== Ranbp2 (E3 SUMO-protein ligase RanBP2) in Rattus norvegicus [A0A8I5YC36] ==

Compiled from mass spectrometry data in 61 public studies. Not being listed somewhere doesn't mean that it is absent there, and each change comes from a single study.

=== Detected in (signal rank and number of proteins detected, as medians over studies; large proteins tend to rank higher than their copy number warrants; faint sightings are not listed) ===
  neurointermediate lobe of pituitary	#130 of 7400 (2 studies, 110 to 160)
  R28 cells	#170 of 4200 (1 study)
  heart primordium	#240 of 7200 (1 study)
  primitive heart tube	#340 of 7100 (1 study)
  cultured neuronal cells	#410 of 6300 (1 study)
  INS-1 cells	#440 of 5000 (1 study)
  cortical neurons	#470 of 4700 (1 study)
  Sertoli cells	#510 of 4400 (1 study)
  bronchoalveolar lavage fluid	#260 of 1100 (1 study)
  thymus	#490 of 3800 (1 study)
  spermatocytes	#550 of 4300 (1 study)
  RCS cells	#540 of 3400 (1 study)
  INS-1E cells	#760 of 6300 (2 studies, 310 to 1200)
  cardiomyocyte-neuron co-culture	#520 of 2500 (1 study)
  oligodendrocyte precursor cells	#720 of 3400 (1 study)
  left atrium	#1000 of 5600 (1 study)
  NR8383 cells	#1100 of 6000 (1 study)
  right atrium	#1100 of 5700 (1 study)
  astrocytes	#870 of 3700 (1 study)
  spermatids	#1000 of 4200 (1 study)
  right ventricle	#1200 of 5300 (1 study)
  left ventricle	#1200 of 5400 (1 study)
  ovary	#850 of 2400 (1 study)
  atrial cardiomyocytes	#1200 of 4400 (1 study)
  frontal cortex	#1500 of 5800 (2 studies, 910 to 2100)
  liver	#1300 of 3700 (7 studies, 290 to 1900)
  bone marrow mesenchymal stromal cells	#1800 of 7300 (1 study)
  submandibular gland	#1800 of 4700 (1 study)
  prostate	#1600 of 3900 (1 study)
  lung	#2400 of 7600 (2 studies, 2100 to 2700)
  kidney	#2400 of 7300 (3 studies, 2400 to 3100)
  nucleus accumbens	#2200 of 5900 (2 studies, 1600 to 2800)
  hippocampus	#2200 of 5600 (5 studies, 930 to 3600)
  brain	#2500 of 6100 (2 studies, 1300 to 3600)
  heart left ventricle	#1800 of 3300 (2 studies, 1500 to 2200)
  PC12 cells	#2100 of 3700 (2 studies, 1500 to 2700)
  medial prefrontal cortex	#2300 of 4500 (1 study)
  heart	#2700 of 6400 (3 studies, 540 to 2900)
  cerebellum molecular layer	#2500 of 5100 (1 study)
  cerebral cortex	#2200 of 3900 (1 study)
  spinal cord	#3000 of 6700 (2 studies, 1800 to 4200)
  skeletal muscle	#2200 of 3400 (1 study)
  testis	#2500 of 4400 (2 studies, 2000 to 3000)
  trigeminal ganglion	#2600 of 4800 (1 study)
  medial amygdala	#2600 of 4500 (1 study)
  cerebellar white matter	#3000 of 4900 (1 study)
  glomerulus	#3400 of 6200 (1 study)
  kidney tubules	#3400 of 5900 (1 study)

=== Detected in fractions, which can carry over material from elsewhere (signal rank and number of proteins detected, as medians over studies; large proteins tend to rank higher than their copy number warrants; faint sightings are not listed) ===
  INS-1E cells, nucleus	#150 of 9300 (1 study)
  L6 myoblasts, membranes	#720 of 6200 (1 study)
  frontal cortex, synaptosomes	#1900 of 6700 (1 study)

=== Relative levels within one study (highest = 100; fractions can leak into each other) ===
  fractions of INS-1E cells: nucleus 100, whole 6, membranes 2, cytoplasm 1

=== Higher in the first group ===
  angiotumoroid (tumor cells plus microvascular fragments) vs tumor cell spheroid — angiotumoroids of primary rat breast tumor cells co-cultured with adipose-derived microvascular fragments in low-attachment culture vs spheroids of primary rat breast tumor cells grown in low-attachment culture — 1.5× (n=4)

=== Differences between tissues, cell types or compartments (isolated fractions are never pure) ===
  defect callus with scaffold vs contralateral bone, diabetic rats, 21 days — femoral bone tissue of rats — 1.6× lower (n=4)
  cytoplasm vs total lysate — Rattus norvegicus INS-1E cells — 5.5× lower (n=3)
  membrane fraction vs total lysate — Rattus norvegicus INS-1E cells — 4.2× lower (n=3)
  nucleus vs total lysate — Rattus norvegicus INS-1E cells — 15× higher (n=3)
  leg muscle vs kidney — Rattus norvegicus — 1.6× higher (n=4)

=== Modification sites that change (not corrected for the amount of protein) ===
  S1101 phosphorylation (D4A054): DNP vs untreated — differentiated rat L6 myotubes — 3.1× higher (n=4)
  S1677 and/or S1680 phosphorylation (D4A054): hyperosmotic stress vs untreated — differentiated rat L6 myotubes — 2.6× higher (n=3)
  S2403 phosphorylation (D4A054): aripiprazole vs untreated — differentiated rat L6 myotubes — quantified only in aripiprazole (n=4)
  S2403 phosphorylation (D4A054): hyperosmotic stress vs untreated — differentiated rat L6 myotubes — 2.1× higher (n=3)
  S2405 phosphorylation (D4A054): DNP vs untreated — differentiated rat L6 myotubes — 27× higher (n=4)
  T1407 phosphorylation (M0R3M4): myocardial hypertrophy and fibrosis model vs control — rat cardiac cells in an in vitro model of myocardial hypertrophy and fibrosis — 1.8× lower (n=3)
  T2380 phosphorylation (M0R3M4): myocardial hypertrophy and fibrosis model vs control — rat cardiac cells in an in vitro model of myocardial hypertrophy and fibrosis — 2.5× lower (n=3)